## Danio rerio etfb (Electron transfer flavoprotein subunit beta)

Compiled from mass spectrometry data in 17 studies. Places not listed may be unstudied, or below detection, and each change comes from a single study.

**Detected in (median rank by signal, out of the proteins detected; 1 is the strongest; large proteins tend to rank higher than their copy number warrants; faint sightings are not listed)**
* ventricle: #89 of 5000 (1 study)
* atrium: #150 of 5300 (1 study)
* liver: #180 of 3000 (2 studies, 160 to 210)
* sperm: #230 of 4700 (1 study)
* heart atrium: #150 of 830 (1 study)
* heart: #200 of 1200 (1 study)
* heart ventricle: #140 of 440 (1 study)
* embryo: #230 of 1000 (2 studies, 220 to 240)
* larval trunk: #590 of 5700 (1 study)
* endothelial cells: #490 of 2000 (1 study)
* larva: #700 of 3700 (2 studies, 580 to 820)
* testis: #420 of 1100 (1 study)
* eye: #690 of 2700 (1 study)
* PAC2 cells: #1600 of 6400 (1 study)
* gastrointestinal tract: #860 of 1700 (1 study)

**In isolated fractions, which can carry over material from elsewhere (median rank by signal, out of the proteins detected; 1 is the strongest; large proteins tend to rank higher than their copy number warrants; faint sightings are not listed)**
* skeletal muscle, mitochondria: #110 of 1100 (1 study)
* retina photoreceptors, outer segments: #280 of 1000 (1 study)

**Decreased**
* bbs1 knockout vs wild type [whole eyes of adult zebrafish]: 2× (n=4)